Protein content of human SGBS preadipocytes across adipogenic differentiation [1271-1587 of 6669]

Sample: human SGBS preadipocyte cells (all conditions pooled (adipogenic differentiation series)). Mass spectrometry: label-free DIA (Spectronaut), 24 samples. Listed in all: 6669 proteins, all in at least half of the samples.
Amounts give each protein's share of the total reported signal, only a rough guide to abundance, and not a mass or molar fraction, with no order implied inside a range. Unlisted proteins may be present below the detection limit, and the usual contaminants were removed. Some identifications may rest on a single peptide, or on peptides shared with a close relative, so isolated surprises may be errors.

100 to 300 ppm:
gene	accession	name
ACADSB	P45954	Short/branched chain specific acyl-CoA dehydrogenase, mitochondrial
ACOX1	Q15067	Peroxisomal acyl-coenzyme A oxidase 1
ADAR	P55265	Double-stranded RNA-specific adenosine deaminase
ALCAM	Q13740	CD166 antigen
APBB1IP	Q7Z5R6	Amyloid beta A4 precursor protein-binding family B member 1-interacting protein
ATL2	Q8NHH9	Atlastin-2
ATL3	Q6DD88	Atlastin-3
ATP2B4	P23634	Plasma membrane calcium-transporting ATPase 4
BAG6	P46379	Large proline-rich protein BAG6
BAX	Q07812	Apoptosis regulator BAX
BCAT1	P54687	Branched-chain-amino-acid aminotransferase, cytosolic
BCAT2	O15382	Branched-chain-amino-acid aminotransferase, mitochondrial
BCL2L13	Q9BXK5	Bcl-2-like protein 13
CD276	Q5ZPR3	CD276 antigen
CES2	O00748	Cocaine esterase
CLUH	A0A494C0R8	Isoform of O75153, Clustered mitochondria protein homolog
CNDP2	Q96KP4	Cytosolic non-specific dipeptidase
CNPY2	Q9Y2B0	Protein canopy homolog 2
CSPG4	Q6UVK1	Chondroitin sulfate proteoglycan 4
CUL3	Q13618	Cullin-3
DYNC1I2	Q13409	Cytoplasmic dynein 1 intermediate chain 2
DYNC1LI1	Q9Y6G9	Cytoplasmic dynein 1 light intermediate chain 1
DYNLRB1	Q9NP97	Dynein light chain roadblock-type 1
EIF3J	O75822	Eukaryotic translation initiation factor 3 subunit J
EMC4	Q5J8M3	ER membrane protein complex subunit 4
ENSG00000276612	A0A096LPI6	ENSG00000276612 readthrough, Utp12 domain-containing protein
EPB41L3	Q9Y2J2	Band 4.1-like protein 3
ETHE1	O95571	Persulfide dioxygenase ETHE1, mitochondrial
GALNT2	Q10471	Polypeptide N-acetylgalactosaminyltransferase 2
GCLM	P48507	Glutamate--cysteine ligase regulatory subunit
GDI1	P31150	Rab GDP dissociation inhibitor alpha
GORASP2	Q9H8Y8	Golgi reassembly-stacking protein 2
GPAM	Q9HCL2	Glycerol-3-phosphate acyltransferase 1, mitochondrial
GSDME	O60443	Gasdermin-E
HINT1	P49773	Adenosine 5'-monophosphoramidase HINT1
HSPA4L	O95757	Heat shock 70 kDa protein 4L
IMPDH1	P20839	Inosine-5'-monophosphate dehydrogenase 1
ITSN1	Q15811	Intersectin-1
IWS1	Q96ST2	Protein IWS1 homolog
KYAT3	Q6YP21	Kynurenine--oxoglutarate transaminase 3
LAMC1	P11047	Laminin subunit gamma-1
LNPK	Q9C0E8	Endoplasmic reticulum junction formation protein lunapark
MACROD1	Q9BQ69	ADP-ribose glycohydrolase MACROD1
MKI67	P46013	Proliferation marker protein Ki-67
MRC2	Q9UBG0	C-type mannose receptor 2
MRPL11	Q9Y3B7	Large ribosomal subunit protein uL11m
NAP1L1	P55209	Nucleosome assembly protein 1-like 1
NASP	P49321	Nuclear autoantigenic sperm protein
NCLN	Q969V3	BOS complex subunit NCLN
NDUFA5	Q16718	NADH dehydrogenase [ubiquinone] 1 alpha subcomplex subunit 5
NDUFS6	O75380	NADH dehydrogenase [ubiquinone] iron-sulfur protein 6, mitochondrial
NIT1	Q86X76	Deaminated glutathione amidase
NNT	Q13423	NAD(P) transhydrogenase, mitochondrial
NONO	Q15233	Non-POU domain-containing octamer-binding protein
PDCD5	O14737	Programmed cell death protein 5
PLD3	Q8IV08	5'-3' exonuclease PLD3
PNPT1	Q8TCS8	Polyribonucleotide nucleotidyltransferase 1, mitochondrial
PON2	Q15165	Serum paraoxonase/arylesterase 2
PPME1	Q9Y570	Protein phosphatase methylesterase 1
PPP1CB	P62140	Serine/threonine-protein phosphatase PP1-beta catalytic subunit
PRKACA	P17612	cAMP-dependent protein kinase catalytic subunit alpha
PRKAR2A	P13861	cAMP-dependent protein kinase type II-alpha regulatory subunit
PRMT1	Q99873	Protein arginine N-methyltransferase 1
PTPN11	Q06124	Tyrosine-protein phosphatase non-receptor type 11
PXDN	Q92626	Peroxidasin homolog
RAP2B	P61225	Ras-related protein Rap-2b
RPS11	P62280	Small ribosomal subunit protein uS17
RSL1D1	O76021	Ribosomal L1 domain-containing protein 1
S100A16	Q96FQ6	Protein S100-A16
SARNP	P82979	SAP domain-containing ribonucleoprotein
SERPING1	P05155	Plasma protease C1 inhibitor
SHMT1	P34896	Serine hydroxymethyltransferase, cytosolic
SNX1	Q13596	Sorting nexin-1
SNX6	Q9UNH7	Sorting nexin-6
SYNJ1	O43426	Synaptojanin-1
TIMM50	Q3ZCQ8	Mitochondrial import inner membrane translocase subunit TIM50
TMEM128	Q5BJH2	Transmembrane protein 128
TTLL12	Q14166	Tubulin--tyrosine ligase-like protein 12
U2AF2	P26368	Splicing factor U2AF 65 kDa subunit
UBA6	A0AVT1	Ubiquitin-like modifier-activating enzyme 6
VAMP5	O95183	Vesicle-associated membrane protein 5
VPS26A	O75436	Vacuolar protein sorting-associated protein 26A
YBX1	P67809	Y-box-binding protein 1

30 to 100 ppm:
symbol	protein id	protein name
AAMDC	Q9H7C9	Mth938 domain-containing protein
ABCF1	Q8NE71	ATP-binding cassette sub-family F member 1
ABHD5	Q8WTS1	1-acylglycerol-3-phosphate O-acyltransferase ABHD5
ACSF3	Q4G176	Malonate--CoA ligase ACSF3, mitochondrial
ACTBL2	Q562R1	Beta-actin-like protein 2
ACTR10	Q9NZ32	Actin-related protein 10
ADD3	Q9UEY8	Gamma-adducin
AGPAT1	Q99943	1-acyl-sn-glycerol-3-phosphate acyltransferase alpha
AGPS	O00116	Alkyldihydroxyacetonephosphate synthase, peroxisomal
AGRN	O00468	Agrin
AIMP1	Q12904	Aminoacyl tRNA synthase complex-interacting multifunctional protein 1
AMPD2	Q01433	AMP deaminase 2
ANO10	Q9NW15	Anoctamin-10
AP3D1	O14617	AP-3 complex subunit delta-1
APOOL	Q6UXV4	MICOS complex subunit MIC27
ARL3	P36405	ADP-ribosylation factor-like protein 3
ASNS	P08243	Asparagine synthetase [glutamine-hydrolyzing]
ATP1B3	P54709	Sodium/potassium-transporting ATPase subunit beta-3
ATP6V1E1	P36543	V-type proton ATPase subunit E 1
ATP6V1F	Q16864	V-type proton ATPase subunit F
B4GALT1	P15291	Beta-1,4-galactosyltransferase 1
BABAM2	Q9NXR7	BRISC and BRCA1-A complex member 2
BCKDHB	P21953	2-oxoisovalerate dehydrogenase subunit beta, mitochondrial
BDH2	Q9BUT1	Dehydrogenase/reductase SDR family member 6
BICC1	Q9H694	Protein bicaudal C homolog 1
BNIP3L	O60238	BCL2/adenovirus E1B 19 kDa protein-interacting protein 3-like
BPHL	Q86WA6	Serine hydrolase BPHL
C8orf82	Q6P1X6	UPF0598 protein C8orf82
CACYBP	Q9HB71	Calcyclin-binding protein
CARS2	Q9HA77	Probable cysteine--tRNA ligase, mitochondrial
CASP7	P55210	Caspase-7
CBX6	O95503	Chromobox protein homolog 6
CDC5L	Q99459	Cell division cycle 5-like protein
CDH24	Q86UP0	Cadherin-24
CHMP2A	O43633	Charged multivesicular body protein 2a
CHMP3	Q9Y3E7	Charged multivesicular body protein 3
CHMP5	Q9NZZ3	Charged multivesicular body protein 5
CLPTM1	O96005	Putative lipid scramblase CLPTM1
CNBP	P62633	CCHC-type zinc finger nucleic acid binding protein
CNPY4	Q8N129	Protein canopy homolog 4
COL1A2	P08123	Collagen alpha-2(I) chain
COMMD1	Q8N668	COMM domain-containing protein 1
COMMD10	Q9Y6G5	COMM domain-containing protein 10
COPS2	P61201	COP9 signalosome complex subunit 2
COPS8	Q99627	COP9 signalosome complex subunit 8
CPNE3	O75131	Copine-3
CPSF6	Q16630	Cleavage and polyadenylation specificity factor subunit 6
CSAD	Q9Y600	Cysteine sulfinic acid decarboxylase
CTBP1	Q13363	C-terminal-binding protein 1
CTSC	P53634	Dipeptidyl peptidase 1
CUTA	O60888	Protein CutA
CZIB	Q9NWV4	CXXC motif containing zinc binding protein
DAP3	P51398	Small ribosomal subunit protein mS29
DCTD	P32321	Deoxycytidylate deaminase
DEK	P35659	Protein DEK
DHCR24	Q15392	Delta(24)-sterol reductase
DNAJC8	O75937	DnaJ homolog subfamily C member 8
DPM1	O60762	Dolichol-phosphate mannosyltransferase subunit 1
DUSP3	P51452	Dual specificity protein phosphatase 3
DUT	P33316	Deoxyuridine 5'-triphosphate nucleotidohydrolase, mitochondrial
EIF3E	P60228	Eukaryotic translation initiation factor 3 subunit E
ELMOD2	Q8IZ81	ELMO domain-containing protein 2
ESD	P10768	S-formylglutathione hydrolase
EZR	P15311	Ezrin
FAM114A1	Q8IWE2	Protein NOXP20
FAM120A	Q9NZB2	Constitutive coactivator of PPAR-gamma-like protein 1
FAM3C	Q92520	Protein FAM3C
FECH	P22830	Ferrochelatase, mitochondrial
FKBP7	Q9Y680	Peptidyl-prolyl cis-trans isomerase FKBP7
FLOT1	O75955	Flotillin-1
FTL	P02792	Ferritin light chain
FUBP3	Q96I24	Far upstream element-binding protein 3
G3BP2	Q9UN86	Ras GTPase-activating protein-binding protein 2
GALK1	P51570	Galactokinase
GAR1	Q9NY12	H/ACA ribonucleoprotein complex subunit 1
GBA1	P04062	Lysosomal acid glucosylceramidase
GID8	Q9NWU2	Glucose-induced degradation protein 8 homolog
GLOD4	Q9HC38	Glyoxalase domain-containing protein 4
GLRX	P35754	Glutaredoxin-1
GM2A	P17900	Ganglioside GM2 activator
GPAA1	O43292	GPI-anchor transamidase component GPAA1
GPCPD1	Q9NPB8	Glycerophosphocholine phosphodiesterase GPCPD1
GPNMB	Q14956	Transmembrane glycoprotein NMB
GTF2A1	P52655	Transcription initiation factor IIA subunit 1
H1-10	Q92522	Histone H1.10
HACD2	Q6Y1H2	Very-long-chain (3R)-3-hydroxyacyl-CoA dehydratase 2
HLA-C	P10321	HLA class I histocompatibility antigen, C alpha chain
HNRNPH3	P31942	Heterogeneous nuclear ribonucleoprotein H3
HSD11B1	P28845	11-beta-hydroxysteroid dehydrogenase 1
IDUA	P35475	Alpha-L-iduronidase
IST1	P53990	IST1 homolog
KANK2	Q63ZY3	KN motif and ankyrin repeat domain-containing protein 2
KIF15	Q9NS87	Kinesin-like protein KIF15
KLC1	Q07866	Kinesin light chain 1
KPNA3	O00505	Importin subunit alpha-4
KTN1	Q86UP2	Kinectin
LACTB2	Q53H82	Endoribonuclease LACTB2
LDAH	Q9H6V9	Lipid droplet-associated hydrolase
LIMS1	P48059	LIM and senescent cell antigen-like-containing domain protein 1
LIN7C	Q9NUP9	Protein lin-7 homolog C
MAGT1	Q9H0U3	Dolichyl-diphosphooligosaccharide--protein glycosyltransferase subunit MAGT1
MARS1	P56192	Methionine--tRNA ligase, cytoplasmic
MBD3	O95983	Methyl-CpG-binding domain protein 3
MCEE	Q96PE7	Methylmalonyl-CoA epimerase, mitochondrial
ME3	Q16798	NADP-dependent malic enzyme, mitochondrial
MFGE8	Q08431	Lactadherin
MGST2	Q99735	Microsomal glutathione S-transferase 2
MOGS	Q13724	Mannosyl-oligosaccharide glucosidase
MOSPD2	Q8NHP6	Motile sperm domain-containing protein 2
MPDU1	O75352	Mannose-P-dolichol utilization defect 1 protein
MPST	P25325	3-mercaptopyruvate sulfurtransferase
MRPL21	Q7Z2W9	Large ribosomal subunit protein bL21m
MRPL37	Q9BZE1	Large ribosomal subunit protein mL37
MRPL49	Q13405	Large ribosomal subunit protein mL49
MRPL53	Q96EL3	Large ribosomal subunit protein mL53
MRPS34	P82930	Small ribosomal subunit protein mS34
MRPS9	P82933	Small ribosomal subunit protein uS9m
MTX1	Q13505	Metaxin-1
MTX2	O75431	Metaxin-2
MYADM	Q96S97	Myeloid-associated differentiation marker
MYH11	P35749	Myosin-11
NAXE	Q8NCW5	NAD(P)H-hydrate epimerase
NDUFA10	O95299	NADH dehydrogenase [ubiquinone] 1 alpha subcomplex subunit 10, mitochondrial
NDUFA7	O95182	NADH dehydrogenase [ubiquinone] 1 alpha subcomplex subunit 7
NDUFAB1	O14561	Acyl carrier protein, mitochondrial
NDUFB3	O43676	NADH dehydrogenase [ubiquinone] 1 beta subcomplex subunit 3
NDUFB8	O95169	NADH dehydrogenase [ubiquinone] 1 beta subcomplex subunit 8, mitochondrial
NDUFB9	Q9Y6M9	NADH dehydrogenase [ubiquinone] 1 beta subcomplex subunit 9
NECAP1	Q8NC96	Adaptin ear-binding coat-associated protein 1
NENF	Q9UMX5	Neudesin
NIPSNAP3A	Q9UFN0	Protein NipSnap homolog 3A
NOP58	Q9Y2X3	Nucleolar protein 58
NPLOC4	Q8TAT6	Nuclear protein localization protein 4 homolog
NQO2	P16083	Ribosyldihydronicotinamide dehydrogenase [quinone]
NUBP1	P53384	Cytosolic Fe-S cluster assembly factor NUBP1
NUCB1	Q02818	Nucleobindin-1
NUDCD2	Q8WVJ2	NudC domain-containing protein 2
NUDT4	Q9NZJ9	Diphosphoinositol polyphosphate phosphohydrolase 2
NUP62	P37198	Nuclear pore glycoprotein p62
OPLAH	O14841	5-oxoprolinase
OXSR1	O95747	Serine/threonine-protein kinase OSR1
P3H3	Q8IVL6	Prolyl 3-hydroxylase 3
PAFAH1B3	Q15102	Platelet-activating factor acetylhydrolase IB subunit alpha1
PAIP1	Q9H074	Polyadenylate-binding protein-interacting protein 1
PALS2	Q9NZW5	Protein PALS2
PARVB	Q9HBI1	Beta-parvin
PCCA	P05165	Propionyl-CoA carboxylase alpha chain, mitochondrial
PDCD10	Q9BUL8	Programmed cell death protein 10
PEF1	Q9UBV8	Peflin
PEPD	P12955	Xaa-Pro dipeptidase
PFAS	O15067	Phosphoribosylformylglycinamidine synthase
PFDN2	Q9UHV9	Prefoldin subunit 2
PFKM	P08237	ATP-dependent 6-phosphofructokinase, muscle type
PGAM5	Q96HS1	Serine/threonine-protein phosphatase PGAM5, mitochondrial
PHLDB1	Q86UU1	Pleckstrin homology-like domain family B member 1
PHPT1	Q9NRX4	14 kDa phosphohistidine phosphatase
PHYHIP	Q92561	Phytanoyl-CoA hydroxylase-interacting protein
PITPNB	P48739	Phosphatidylinositol transfer protein beta isoform
POFUT1	Q9H488	GDP-fucose protein O-fucosyltransferase 1
POGLUT1	Q8NBL1	Protein O-glucosyltransferase 1
POLDIP2	Q9Y2S7	Polymerase delta-interacting protein 2
POLR3D	P05423	DNA-directed RNA polymerase III subunit RPC4
PPIL3	Q9H2H8	Peptidyl-prolyl cis-trans isomerase-like 3
PPP3R1	F6U1T9	Isoform of P63098, Calcineurin subunit B type 1
PRKAA1	Q13131	5'-AMP-activated protein kinase catalytic subunit alpha-1
PRPF19	Q9UMS4	Pre-mRNA-processing factor 19
PRPF31	Q8WWY3	U4/U6 small nuclear ribonucleoprotein Prp31
PRPF8	Q6P2Q9	Pre-mRNA-processing-splicing factor 8
PSMD13	Q9UNM6	26S proteasome non-ATPase regulatory subunit 13
PSME2	Q9UL46	Proteasome activator complex subunit 2
PTGFRN	Q9P2B2	Prostaglandin F2 receptor negative regulator
PURA	Q00577	Transcriptional activator protein Pur-alpha
PYGM	P11217	Glycogen phosphorylase, muscle form
RAB21	Q9UL25	Ras-related protein Rab-21
RAB23	Q9ULC3	Ras-related protein Rab-23
RAB31	Q13636	Ras-related protein Rab-31
RABAC1	Q9UI14	Prenylated Rab acceptor protein 1
RAC1	P63000	Ras-related C3 botulinum toxin substrate 1
RAP1GDS1	P52306	Rap1 GTPase-GDP dissociation stimulator 1
RBBP4	Q09028	Histone-binding protein RBBP4
RBM4	Q9BWF3	RNA-binding protein 4
RER1	O15258	Protein RER1
ROCK2	O75116	Rho-associated protein kinase 2
RPE	Q96AT9	Ribulose-phosphate 3-epimerase
RRAS2	P62070	Ras-related protein R-Ras2
RRS1	Q15050	Ribosome biogenesis regulatory protein homolog
SCAMP2	H3BUB6	Isoform of O15127, Secretory carrier-associated membrane protein
SCO2	O43819	Protein SCO2 homolog, mitochondrial
SDHC	Q99643	Succinate dehydrogenase cytochrome b560 subunit, mitochondrial
SF3A3	Q12874	Splicing factor 3A subunit 3
SGSH	P51688	N-sulphoglucosamine sulphohydrolase
SH3GL1	Q99961	Endophilin-A2
SH3KBP1	Q96B97	SH3 domain-containing kinase-binding protein 1
SIGLEC1	Q9BZZ2	Sialoadhesin
SLC16A2	P36021	Monocarboxylate transporter 8
SLC25A22	Q9H936	Mitochondrial glutamate carrier 1
SLC35A4	L0R6Q1	SLC35A4 upstream open reading frame protein
SLC44A1	Q8WWI5	Choline transporter-like protein 1
SMN1	Q16637	Survival motor neuron protein
SNAP23	O00161	Synaptosomal-associated protein 23
SNRPA	P09012	U1 small nuclear ribonucleoprotein A
SNTB2	Q13425	Beta-2-syntrophin
SNX2	O60749	Sorting nexin-2
SRP14	P37108	Signal recognition particle 14 kDa protein
SRP54	P61011	Signal recognition particle subunit SRP54
STK39	Q9UEW8	STE20/SPS1-related proline-alanine-rich protein kinase
STX5	Q13190	Syntaxin-5
SUMF2	Q8NBJ7	Inactive C-alpha-formylglycine-generating enzyme 2
SYAP1	Q96A49	Synapse-associated protein 1
TBC1D15	Q8TC07	TBC1 domain family member 15
TIMM8A	O60220	Mitochondrial import inner membrane translocase subunit Tim8 A
TMCO1	Q9UM00	Calcium load-activated calcium channel
TMED1	Q13445	Transmembrane emp24 domain-containing protein 1
TMED2	Q15363	Transmembrane emp24 domain-containing protein 2
TMEM192	Q8IY95	Transmembrane protein 192
TMEM245	Q9H330	Transmembrane protein 245
TOLLIP	Q9H0E2	Toll-interacting protein
TOMM22	Q9NS69	Mitochondrial import receptor subunit TOM22 homolog
TOMM40	O96008	Mitochondrial import receptor subunit TOM40 homolog
TPRKB	Q9Y3C4	EKC/KEOPS complex subunit TPRKB
TRMT10C	Q7L0Y3	tRNA methyltransferase 10 homolog C
TRMT112	Q9UI30	Multifunctional methyltransferase subunit TRM112-like protein
TXN2	Q99757	Thioredoxin, mitochondrial
UAP1L1	Q3KQV9	UDP-N-acetylhexosamine pyrophosphorylase-like protein 1
UFL1	O94874	E3 UFM1-protein ligase 1
UFM1	P61960	Ubiquitin-fold modifier 1
URM1	Q9BTM9	Ubiquitin-related modifier 1
VAMP8	Q9BV40	Vesicle-associated membrane protein 8
VAPB	O95292	Vesicle-associated membrane protein-associated protein B/C
VASN	Q6EMK4	Vasorin
VDAC3	Q9Y277	Non-selective voltage-gated ion channel VDAC3
VTI1B	Q9UEU0	Vesicle transport through interaction with t-SNAREs homolog 1B
WFS1	O76024	Wolframin
YIPF4	Q9BSR8	Protein YIPF4